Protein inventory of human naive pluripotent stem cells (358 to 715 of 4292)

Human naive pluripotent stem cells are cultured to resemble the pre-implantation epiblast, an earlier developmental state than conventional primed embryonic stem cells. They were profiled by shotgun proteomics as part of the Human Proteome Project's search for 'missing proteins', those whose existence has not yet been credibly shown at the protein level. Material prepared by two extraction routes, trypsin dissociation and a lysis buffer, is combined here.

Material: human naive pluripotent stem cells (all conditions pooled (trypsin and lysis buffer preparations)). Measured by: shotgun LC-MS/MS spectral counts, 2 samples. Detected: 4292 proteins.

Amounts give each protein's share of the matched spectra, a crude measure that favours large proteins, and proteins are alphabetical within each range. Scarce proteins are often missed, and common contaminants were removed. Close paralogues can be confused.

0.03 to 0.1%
Gene	Accession	Protein name
ABCF1	Q8NE71	ATP-binding cassette sub-family F member 1
ACAA2	P42765	3-ketoacyl-CoA thiolase, mitochondrial
ACACA	Q13085	Acetyl-CoA carboxylase 1
ACSL3	O95573	Fatty acid CoA ligase Acsl3
ACTC1	P68032	Actin, alpha cardiac muscle 1
ACTR3	P61158	Actin-related protein 3
ADAR	P55265	Double-stranded RNA-specific adenosine deaminase
AHSA1	O95433	Activator of 90 kDa heat shock protein ATPase homolog 1
AIFM1	O95831	Apoptosis-inducing factor 1, mitochondrial
AK2	P54819	Adenylate kinase 2, mitochondrial
AK4	P27144	Adenylate kinase 4, mitochondrial
AKAP1	Q92667	A-kinase anchor protein 1, mitochondrial
AKR1A1	P14550	Aldo-keto reductase family 1 member A1
ALDOC	P09972	Fructose-bisphosphate aldolase C
ALPL	P05186	Alkaline phosphatase, tissue-nonspecific isozyme
ALYREF	Q86V81	THO complex subunit 4
ANXA5	P08758	Annexin A5
AP2A1	O95782	AP-2 complex subunit alpha-1
AP2B1	P63010	AP-2 complex subunit beta
APOE	P02649	Apolipoprotein E
ARCN1	P48444	Coatomer subunit delta
ARFGEF1	Q9Y6D6	Brefeldin A-inhibited guanine nucleotide-exchange protein 1
ARFIP1	P53367	Arfaptin-1
ARHGAP1	Q07960	Rho GTPase-activating protein 1
ARMT1	Q9H993	Damage-control phosphatase ARMT1
ARPC1B	O15143	Actin-related protein 2/3 complex subunit 1B
ASS1	P00966	Argininosuccinate synthase
ATP2A2	P16615	Sarcoplasmic/endoplasmic reticulum calcium ATPase 2
ATP6V1B2	P21281	V-type proton ATPase subunit B, brain isoform
ATXN2L	Q8WWM7	Ataxin-2-like protein
BAG6	P46379	Large proline-rich protein BAG6
BAX	Q07812	Apoptosis regulator BAX
BCAP31	P51572	B-cell receptor-associated protein 31
BCLAF1	Q9NYF8	Bcl-2-associated transcription factor 1
BIRC6	Q9NR09	Dual E2 ubiquitin-conjugating enzyme/E3 ubiquitin-protein ligase BIRC6
C1QBP	Q07021	Complement component 1 Q subcomponent-binding protein, mitochondrial
CACYBP	Q9HB71	Calcyclin-binding protein
CALU	O43852	Calumenin
CAPG	P40121	Macrophage-capping protein
CAPRIN1	Q14444	Caprin-1
CAPZB	P47756	F-actin-capping protein subunit beta
CAT	P04040	Catalase
CBX3	Q13185	Chromobox protein homolog 3
CCAR1	Q8IX12	Cell division cycle and apoptosis regulator protein 1
CD2AP	Q9Y5K6	CD2-associated protein
CDC37	Q16543	Hsp90 co-chaperone Cdc37
CDC5L	Q99459	Cell division cycle 5-like protein
CDK1	P06493	Cyclin-dependent kinase 1
CFL1	P23528	Cofilin-1
CFL2	Q9Y281	Cofilin-2
CGNL1	Q0VF96	Cingulin-like protein 1
CKMT1A	P12532	Creatine kinase U-type, mitochondrial
CLIC4	Q9Y696	Chloride intracellular channel protein 4
CLIP1	P30622	CAP-Gly domain-containing linker protein 1
CLNS1A	P54105	Methylosome subunit pICln
CLPX	O76031	ATP-dependent clpX-like chaperone, mitochondrial
CLUH	O75153	Clustered mitochondria protein homolog
CNN3	Q15417	Calponin-3
COPB2	P35606	Coatomer subunit beta'
COPG1	Q9Y678	Coatomer subunit gamma-1
COPS4	Q9BT78	COP9 signalosome complex subunit 4
COX4I1	P13073	Cytochrome c oxidase subunit 4 isoform 1, mitochondrial
CPSF2	Q9P2I0	Cleavage and polyadenylation specificity factor subunit 2
CS	O75390	Citrate synthase, mitochondrial
CSNK2A1	P68400	Casein kinase II subunit alpha
CTSB	P07858	Cathepsin B
CUL1	Q13616	Cullin-1
DARS1	P14868	Aspartate--tRNA ligase, cytoplasmic
DBN1	Q16643	Drebrin
DDB1	Q16531	DNA damage-binding protein 1
DDX1	Q92499	ATP-dependent RNA helicase DDX1
DDX39B	Q13838	Spliceosome RNA helicase DDX39B
DDX46	Q7L014	Probable ATP-dependent RNA helicase DDX46
DDX6	P26196	Probable ATP-dependent RNA helicase DDX6
DLAT	P10515	Dihydrolipoyllysine-residue acetyltransferase component of pyruvate dehydrogenase complex, mitochondrial
DLD	P09622	Dihydrolipoyl dehydrogenase, mitochondrial
DNAJA1	P31689	DnaJ homolog subfamily A member 1
DNAJB1	P25685	DnaJ homolog subfamily B member 1
DNAJC2	Q99543	DnaJ homolog subfamily C member 2
DNAJC7	Q99615	DnaJ homolog subfamily C member 7
DNM1L	O00429	Dynamin-1-like protein
DNM2	P50570	Dynamin-2
DNMT3A	Q9Y6K1	DNA (cytosine-5)-methyltransferase 3A
DNMT3B	Q9UBC3	DNA (cytosine-5)-methyltransferase 3B
DNTTIP2	Q5QJE6	Deoxynucleotidyltransferase terminal-interacting protein 2
DPYSL2	Q16555	Dihydropyrimidinase-related protein 2
DSG2	Q14126	Desmoglein-2
EDC4	Q6P2E9	Enhancer of mRNA-decapping protein 4
EEF1B2	P24534	Elongation factor 1-beta
EIF2S3	P41091	Eukaryotic translation initiation factor 2 subunit 3
EIF3D	O15371	Eukaryotic translation initiation factor 3 subunit D
EIF3F	O00303	Eukaryotic translation initiation factor 3 subunit F
EIF3G	O75821	Eukaryotic translation initiation factor 3 subunit G
EIF3J	O75822	Eukaryotic translation initiation factor 3 subunit J
EIF3L	Q9Y262	Eukaryotic translation initiation factor 3 subunit L
EIF3M	Q7L2H7	Eukaryotic translation initiation factor 3 subunit M
EIF4G2	P78344	Eukaryotic translation initiation factor 4 gamma 2
EIF5	P55010	Eukaryotic translation initiation factor 5
EIF6	P56537	Eukaryotic translation initiation factor 6
ERH	P84090	Enhancer of rudimentary homolog
ERP29	P30040	Endoplasmic reticulum resident protein 29
FAM120A	Q9NZB2	Constitutive coactivator of PPAR-gamma-like protein 1
FAM151A	Q8WW52	Protein FAM151A
FEN1	P39748	Flap endonuclease 1
FH	P07954	Fumarate hydratase, mitochondrial
FSCN1	Q16658	Fascin
FTSJ3	Q8IY81	pre-rRNA 2'-O-ribose RNA methyltransferase FTSJ3
FUBP1	Q96AE4	Far upstream element-binding protein 1
FUS	P35637	RNA-binding protein FUS
FXR1	P51114	RNA-binding protein FXR1
G3BP2	Q9UN86	Ras GTPase-activating protein-binding protein 2
G6PD	P11413	Glucose-6-phosphate 1-dehydrogenase
GAPVD1	Q14C86	GTPase-activating protein and VPS9 domain-containing protein 1
GEMIN5	Q8TEQ6	Gem-associated protein 5
GLO1	Q04760	Lactoylglutathione lyase
GLRX3	O76003	Glutaredoxin-3
GLUD1	P00367	Glutamate dehydrogenase 1, mitochondrial
GMPS	P49915	GMP synthase [glutamine-hydrolyzing]
GOLGA3	Q08378	Golgin subfamily A member 3
GOLGA4	Q13439	Golgin subfamily A member 4
GRSF1	Q12849	G-rich sequence factor 1
GSPT1	P15170	Eukaryotic peptide chain release factor GTP-binding subunit ERF3A
GTF3C1	Q12789	General transcription factor 3C polypeptide 1
GTPBP4	Q9BZE4	GTP-binding protein 4
H4C1	P62805	Histone H4
HARS1	P12081	Histidine--tRNA ligase, cytoplasmic
HCCS	P53701	Holocytochrome c-type synthase
HCFC1	P51610	Host cell factor 1
HEATR1	Q9H583	HEAT repeat-containing protein 1
HINT1	P49773	Adenosine 5'-monophosphoramidase HINT1
HK2	P52789	Hexokinase-2
HMGB3	O15347	High mobility group protein B3
HMGCS1	Q01581	Hydroxymethylglutaryl-CoA synthase, cytoplasmic
HNRNPAB	Q99729	Heterogeneous nuclear ribonucleoprotein A/B
HNRNPH3	P31942	Heterogeneous nuclear ribonucleoprotein H3
HNRNPUL2	Q1KMD3	Heterogeneous nuclear ribonucleoprotein U-like protein 2
HSD17B10	Q99714	3-hydroxyacyl-CoA dehydrogenase type-2
HSPA1B	P0DMV9	Heat shock 70 kDa protein 1B
HSPA2	P54652	Heat shock-related 70 kDa protein 2
HSPB1	P04792	Heat shock protein beta-1
IARS2	Q9NSE4	Isoleucine--tRNA ligase, mitochondrial
IDH3A	P50213	Isocitrate dehydrogenase [NAD] subunit alpha, mitochondrial
IFI16	Q16666	Gamma-interferon-inducible protein 16
IGF2BP3	O00425	Insulin-like growth factor 2 mRNA-binding protein 3
IK	Q13123	Protein Red
ILF2	Q12905	Interleukin enhancer-binding factor 2
IPO4	Q8TEX9	Importin-4
IQGAP2	Q13576	Ras GTPase-activating-like protein IQGAP2
JUP	P14923	Junction plakoglobin
KHDC1L	Q5JSQ8	KHDC1-like protein
KIAA1217	Q5T5P2	Sickle tail protein homolog
KNOP1	Q1ED39	Lysine-rich nucleolar protein 1
KRT18	P05783	Keratin, type I cytoskeletal 18
KRT19	P08727	Keratin, type I cytoskeletal 19
L1TD1	Q5T7N2	LINE-1 type transposase domain-containing protein 1
LAMB1	P07942	Laminin subunit beta-1
LARP1	Q6PKG0	La-related protein 1
LASP1	Q14847	LIM and SH3 domain protein 1
LIG3	P49916	DNA ligase 3
LIN28B	Q6ZN17	Protein lin-28 homolog B
LMAN2	Q12907	Vesicular integral-membrane protein VIP36
LRBA	P50851	Lipopolysaccharide-responsive and beige-like anchor protein
LRPAP1	P30533	Alpha-2-macroglobulin receptor-associated protein
LTA4H	P09960	Leukotriene A-4 hydrolase
LUC7L2	Q9Y383	Putative RNA-binding protein Luc7-like 2
MARS1	P56192	Methionine--tRNA ligase, cytoplasmic
MAT2A	P31153	S-adenosylmethionine synthase isoform type-2
MDH1	P40925	Malate dehydrogenase, cytoplasmic
MIF	P14174	Macrophage migration inhibitory factor
MSH2	P43246	DNA mismatch repair protein Msh2
MX1	P20591	Interferon-induced GTP-binding protein Mx1
MYBBP1A	Q9BQG0	Myb-binding protein 1A
MYL12B/MYL12A	O14950	Myosin regulatory light chain 12B
MYL6	P60660	Myosin light polypeptide 6
NAA15	Q9BXJ9	N-alpha-acetyltransferase 15, NatA auxiliary subunit
NAMPT	P43490	Nicotinamide phosphoribosyltransferase
NAP1L4	Q99733	Nucleosome assembly protein 1-like 4
NAPA	P54920	Alpha-soluble NSF attachment protein
NAT10	Q9H0A0	RNA cytidine acetyltransferase
NCBP1	Q09161	Nuclear cap-binding protein subunit 1
NDUFS1	P28331	NADH-ubiquinone oxidoreductase 75 kDa subunit, mitochondrial
NFKB2	Q00653	Nuclear factor NF-kappa-B p100 subunit
NME1	P15531	Nucleoside diphosphate kinase A
NME2P1	O60361	Putative nucleoside diphosphate kinase
NNT	Q13423	NAD(P) transhydrogenase, mitochondrial
NOL6	Q9H6R4	Nucleolar protein 6
NOMO1	Q15155	BOS complex subunit NOMO1
NOP2	P46087	28S rRNA (cytosine(4447)-C(5))-methyltransferase
NOP56	O00567	Nucleolar protein 56
NRDC	O43847	Nardilysin
NUP133	Q8WUM0	Nuclear pore complex protein Nup133
NUP153	P49790	Nuclear pore complex protein Nup153
NUP155	O75694	Nuclear pore complex protein Nup155
NUP214	P35658	Nuclear pore complex protein Nup214
NUP54	Q7Z3B4	Nucleoporin p54
NUP98	P52948	Nuclear pore complex protein Nup98-Nup96
NUTF2	P61970	Nuclear transport factor 2
OAT	P04181	Ornithine aminotransferase, mitochondrial
OPA1	O60313	Dynamin-like GTPase OPA1, mitochondrial
PACSIN2	Q9UNF0	Protein kinase C and casein kinase substrate in neurons protein 2
PAICS	P22234	Bifunctional phosphoribosylaminoimidazole carboxylase/phosphoribosylaminoimidazole succinocarboxamide synthetase
PARK7	Q99497	Parkinson disease protein 7
PCK2	Q16822	Phosphoenolpyruvate carboxykinase [GTP], mitochondrial
PCM1	Q15154	Pericentriolar material 1 protein
PDLIM1	O00151	PDZ and LIM domain protein 1
PDXDC1	Q6P996	Pyridoxal-dependent decarboxylase domain-containing protein 1
PFKL	P17858	ATP-dependent 6-phosphofructokinase, liver type
PGM2	Q96G03	Phosphopentomutase
PHB2	Q99623	Prohibitin-2
PLAA	Q9Y263	Phospholipase A-2-activating protein
PMPCB	O75439	Mitochondrial-processing peptidase subunit beta
PNN	Q9H307	Pinin
PNPT1	Q8TCS8	Polyribonucleotide nucleotidyltransferase 1, mitochondrial
POLR2A	P24928	DNA-directed RNA polymerase II subunit RPB1
POLR2B	P30876	DNA-directed RNA polymerase II subunit RPB2
PPM1G	O15355	Protein phosphatase 1G
PPP1CC	P36873	Serine/threonine-protein phosphatase PP1-gamma catalytic subunit
PPP2CA	P67775	Serine/threonine-protein phosphatase 2A catalytic subunit alpha isoform
PPP5C	P53041	Serine/threonine-protein phosphatase 5
PPP6R3	Q5H9R7	Serine/threonine-protein phosphatase 6 regulatory subunit 3
PRDX5	P30044	Peroxiredoxin-5, mitochondrial
PRDX6	P30041	Peroxiredoxin-6
PRKAR2A	P13861	cAMP-dependent protein kinase type II-alpha regulatory subunit
PRPF19	Q9UMS4	Pre-mRNA-processing factor 19
PRPF4	O43172	U4/U6 small nuclear ribonucleoprotein Prp4
PRPF40A	O75400	Pre-mRNA-processing factor 40 homolog A
PRPF6	O94906	Pre-mRNA-processing factor 6
PSAT1	Q9Y617	Phosphoserine aminotransferase
PSIP1	O75475	PC4 and SFRS1-interacting protein
PSMA5	P28066	Proteasome subunit alpha type-5
PSMA6	P60900	Proteasome subunit alpha type-6
PSMC4	P43686	26S proteasome regulatory subunit 6B
PSMC5	P62195	26S proteasome regulatory subunit 8
PSMD12	O00232	26S proteasome non-ATPase regulatory subunit 12
PSMD3	O43242	26S proteasome non-ATPase regulatory subunit 3
PSMD4	P55036	26S proteasome non-ATPase regulatory subunit 4
PSMD6	Q15008	26S proteasome non-ATPase regulatory subunit 6
PSME3	P61289	Proteasome activator complex subunit 3
PSME4	Q14997	Proteasome activator complex subunit 4
PTMA	P06454	Prothymosin alpha
PUF60	Q9UHX1	Poly(U)-binding-splicing factor PUF60
PYCR1	P32322	Pyrroline-5-carboxylate reductase 1, mitochondrial
QARS1	P47897	Glutamine--tRNA ligase
RAB7A	P51149	Ras-related protein Rab-7a
RAD50	Q92878	DNA repair protein RAD50
RAN	P62826	GTP-binding nuclear protein Ran
RANGAP1	P46060	Ran GTPase-activating protein 1
RBBP4	Q09028	Histone-binding protein RBBP4
RBBP7	Q16576	Histone-binding protein RBBP7
RBM12	Q9NTZ6	RNA-binding protein 12
RBM14	Q96PK6	RNA-binding protein 14
RBM39	Q14498	RNA-binding protein 39
RDX	P35241	Radixin
RNF20	Q5VTR2	E3 ubiquitin-protein ligase BRE1A
RNPEP	Q9H4A4	Aminopeptidase B
RPL10	P27635	Large ribosomal subunit protein uL16
RPL10A	P62906	Large ribosomal subunit protein uL1
RPL6	Q02878	Large ribosomal subunit protein eL6
RPL7	P18124	Large ribosomal subunit protein uL30
RPL8	P62917	Large ribosomal subunit protein uL2
RPLP0	P05388	Large ribosomal subunit protein uL10
RPS12	P25398	Small ribosomal subunit protein eS12
RPS14	P62263	Small ribosomal subunit protein uS11
RPS17	P08708	Small ribosomal subunit protein eS17
RPS18	P62269	Small ribosomal subunit protein uS13
RPS19	P39019	Small ribosomal subunit protein eS19
RPS2	P15880	Small ribosomal subunit protein uS5
RPS5	P46782	Small ribosomal subunit protein uS7
RPS8	P62241	Small ribosomal subunit protein eS8
RSL1D1	O76021	Ribosomal L1 domain-containing protein 1
SAE1	Q9UBE0	SUMO-activating enzyme subunit 1
SAFB	Q15424	Scaffold attachment factor B1
SAFB2	Q14151	Scaffold attachment factor B2
SARS1	P49591	Serine--tRNA ligase, cytoplasmic
SART1	O43290	U4/U6.U5 tri-snRNP-associated protein 1
SART3	Q15020	Spliceosome associated factor 3, U4/U6 recycling protein
SDHA	P31040	Succinate dehydrogenase [ubiquinone] flavoprotein subunit, mitochondrial
SEC13	P55735	Protein SEC13 homolog
SEC23B	Q15437	Protein transport protein Sec23B
SEC31A	O94979	Protein transport protein Sec31A
SEC63	Q9UGP8	Translocation protein SEC63 homolog
SEPTIN9	Q9UHD8	Septin-9
SET	Q01105	Protein SET
SF1	Q15637	Splicing factor 1
SF3A3	Q12874	Splicing factor 3A subunit 3
SHPK	Q9UHJ6	Sedoheptulokinase
SIN3A	Q96ST3	Paired amphipathic helix protein Sin3a
SLC25A4	P12235	ADP/ATP translocase 1
SMARCA2	P51531	SWI/SNF-related matrix-associated actin-dependent regulator of chromatin subfamily A member 2
SMC2	O95347	Structural maintenance of chromosomes protein 2
SMC3	Q9UQE7	Structural maintenance of chromosomes protein 3
SMC4	Q9NTJ3	Structural maintenance of chromosomes protein 4
SNRNP70	P08621	U1 small nuclear ribonucleoprotein 70 kDa
SNX2	O60749	Sorting nexin-2
SRP54	P61011	Signal recognition particle subunit SRP54
SRP68	Q9UHB9	Signal recognition particle subunit SRP68
SRSF2	Q01130	Serine/arginine-rich splicing factor 2
SSRP1	Q08945	FACT complex subunit SSRP1
SUGT1	Q9Y2Z0	Protein SGT1 homolog
SUPT16H	Q9Y5B9	FACT complex subunit SPT16
SUPT5H	O00267	Transcription elongation factor SPT5
SUPT6H	Q7KZ85	Transcription elongation factor SPT6
SUSD2	Q9UGT4	Sushi domain-containing protein 2
SYMPK	Q92797	Symplekin
TAGLN2	P37802	Transgelin-2
TBC1D23	Q9NUY8	TBC1 domain family member 23
TBL3	Q12788	Transducin beta-like protein 3
TCERG1	O14776	Transcription elongation regulator 1
TFRC	P02786	Transferrin receptor protein 1
THOC2	Q8NI27	THO complex subunit 2
THRAP3	Q9Y2W1	Thyroid hormone receptor-associated protein 3
TIAL1	Q01085	Nucleolysin TIAR
TIMM44	O43615	Mitochondrial import inner membrane translocase subunit TIM44
TIMM50	Q3ZCQ8	Mitochondrial import inner membrane translocase subunit TIM50
TJP1	Q07157	Tight junction protein 1
TJP2	Q9UDY2	Tight junction protein 2
TMED10	P49755	Transmembrane emp24 domain-containing protein 10
TMED2	Q15363	Transmembrane emp24 domain-containing protein 2
TNKS1BP1	Q9C0C2	182 kDa tankyrase-1-binding protein
TOMM22	Q9NS69	Mitochondrial import receptor subunit TOM22 homolog
TOMM40	O96008	Mitochondrial import receptor subunit TOM40 homolog
TOP1	P11387	DNA topoisomerase 1
TPD52L2	O43399	Tumor protein D54
TPM1	P09493	Tropomyosin alpha-1 chain
TPM4	P67936	Tropomyosin alpha-4 chain
TPP2	P29144	Tripeptidyl-peptidase 2
TPT1	P13693	Translationally-controlled tumor protein
TRMT10C	Q7L0Y3	tRNA methyltransferase 10 homolog C
TTLL12	Q14166	Tubulin--tyrosine ligase-like protein 12
TUBA1A	Q71U36	Tubulin alpha-1A chain
TUBA1C	Q9BQE3	Tubulin alpha-1C chain
TUBB	P07437	Tubulin beta chain
TUBB3	Q13509	Tubulin beta-3 chain
TXN	P10599	Thioredoxin
TXNDC12	O95881	Thioredoxin domain-containing protein 12
TXNDC5	Q8NBS9	Thioredoxin domain-containing protein 5
TXNL1	O43396	Thioredoxin-like protein 1
TXNRD1	Q16881	Thioredoxin reductase 1, cytoplasmic
U2AF2	P26368	Splicing factor U2AF 65 kDa subunit
UBA2	Q9UBT2	SUMO-activating enzyme subunit 2
UBAP2L	Q14157	Ubiquitin-associated protein 2-like
UBTF	P17480	Nucleolar transcription factor 1
UGDH	O60701	UDP-glucose 6-dehydrogenase
UQCRC2	P22695	Cytochrome b-c1 complex subunit 2, mitochondrial
USO1	O60763	General vesicular transport factor p115
USP14	P54578	Ubiquitin carboxyl-terminal hydrolase 14
USP5	P45974	Ubiquitin carboxyl-terminal hydrolase 5
USP9X	Q93008	Ubiquitin carboxyl-terminal hydrolase 9X
VDAC1	P21796	Non-selective voltage-gated ion channel VDAC1
VPS35	Q96QK1	Vacuolar protein sorting-associated protein 35
WDR12	Q9GZL7	Ribosome biogenesis protein WDR12
XPO5	Q9HAV4	Exportin-5
XRN2	Q9H0D6	5'-3' exoribonuclease 2
YBX1	P67809	Y-box-binding protein 1
YWHAB	P31946	14-3-3 protein beta/alpha
YWHAH	Q04917	14-3-3 protein eta
ZC3HAV1	Q7Z2W4	Zinc finger CCCH-type antiviral protein 1
ZNF326	Q5BKZ1	DBIRD complex subunit ZNF326